## PWP2, Periodic tryptophan protein 2 in Arabidopsis thaliana

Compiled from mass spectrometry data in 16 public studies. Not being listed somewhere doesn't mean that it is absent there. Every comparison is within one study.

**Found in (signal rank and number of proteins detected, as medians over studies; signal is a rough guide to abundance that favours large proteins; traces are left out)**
mature pollen — rank 1900 of 3700 (1 study)
root — rank 3000 of 7600 (3 studies, 2400 to 3000)
cultured cells — rank 2500 of 4700 (2 studies, 1800 to 3200)
cell suspension culture — rank 2900 of 4800 (1 study)
seed — rank 5000 of 7800 (1 study)
whole plant — rank 5200 of 7700 (2 studies, 3300 to 7200)

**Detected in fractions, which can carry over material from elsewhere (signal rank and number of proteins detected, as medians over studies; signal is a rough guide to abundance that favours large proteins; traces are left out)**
inflorescence, nuclei-enriched extract — rank 530 of 3200 (1 study)

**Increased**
phosphate vs phosphate-starved — Arabidopsis thaliana suspension cell cultures — 3.1× (n=4)
phosphite vs phosphate-starved — Arabidopsis thaliana suspension cell cultures — 2.9× (n=4)
imbibed (48 h) vs after-ripened seeds, monosomal fraction — seeds of Arabidopsis thaliana accession Col-0 — 5.3× (n=3)
imbibed (48 h) vs freshly harvested seeds, polysomal fraction — seeds of Arabidopsis thaliana accession Col-0 — 5.9× (n=3)
imbibed (48 h) vs after-ripened seeds, monosomal fraction — seeds of Arabidopsis thaliana accession Cvi-0 — 7× (n=3)
var1-1 mutant vs wild type, under cold stress at 12 °C — whole Arabidopsis thaliana plants — 3× (n=3)

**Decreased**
nitrogen starvation vs control with nitrogen, in atg5 knockout — Arabidopsis thaliana plants — 4.3× (n=4)
nitrogen starvation vs control with nitrogen, in atg7 knockout — Arabidopsis thaliana plants — 1.7× (n=4)

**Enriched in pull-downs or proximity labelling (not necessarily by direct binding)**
VRN1-FLAG line #24 IP vs IP in wild type without the transgene — anti-FLAG immunoprecipitates from crosslinked nuclei of Arabidopsis thaliana seedlings — 10× (n=2)
VRN1-FLAG line #37 IP vs IP in wild type without the transgene — anti-FLAG immunoprecipitates from crosslinked nuclei of Arabidopsis thaliana seedlings — 19× (n=2)
TurboID-ROP6 pull-down vs TurboID-YFP alone, both IAA-treated — streptavidin pull-downs from 7-day-old Arabidopsis thaliana seedlings expressing TurboID-Venus-ROP6 vs streptavidin pull-downs from 7-day-old Arabidopsis thaliana seedlings expressing TurboID-YFP — 4.3× (n=3)

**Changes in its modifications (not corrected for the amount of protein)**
S275 phosphorylation (Q8VYZ5): phosphite vs phosphate-starved — Arabidopsis thaliana suspension cell cultures — 6.1× higher (n=3)
S275 phosphorylation (Q8VYZ5): phosphate vs phosphite — Arabidopsis thaliana suspension cell cultures — 16× lower (n=3)
S693 phosphorylation (Q8VYZ5): phosphite vs phosphate-starved — Arabidopsis thaliana suspension cell cultures — 5× higher (n=3)
S693 phosphorylation (Q8VYZ5): phosphate vs phosphite — Arabidopsis thaliana suspension cell cultures — 6.8× lower (n=3)